## Uncharacterized protein C8orf76 homolog (Q9D2X8), Mus musculus

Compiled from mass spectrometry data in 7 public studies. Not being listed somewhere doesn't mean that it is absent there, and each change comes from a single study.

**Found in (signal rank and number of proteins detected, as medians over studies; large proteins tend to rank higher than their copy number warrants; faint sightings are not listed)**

  CD8+ T cells [no. 4200 of 6800 (1 study)]
  Th2 cells [no. 4600 of 7200 (1 study)]

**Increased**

  CD3/CD28 stimulation for 48 h vs not stimulated, Foxk1 knockout [CD8+ T cells from wild-type mice]: 2.4x (n=4)
  Usp30 knockout vs wild type, both restimulated with anti-CD3 for 4.5 h plus cycloheximide [in vitro activated cytotoxic T lymphocytes from mouse, maintained in IL-2]: 1.5x (n=4)

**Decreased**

  CYLD-deficient vs wild-type, day 3 of reprogramming [mouse embryonic fibroblasts and early iPSC colonies during reprogramming with Yamanaka factors]: 2.9x (n=3)
  Slc6a6 (TauT) knockout vs wild type [Lin-negative leukemia stem cells sorted from spleens of leukemic mice]: 1.6x (n=5)

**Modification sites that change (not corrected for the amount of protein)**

  S29 phosphorylation (Q9D2X8): EPO vs untreated, wild-type JAK2 [mouse Ba/F3 pro-B cells expressing JAK2]: 2.2x higher (n=4)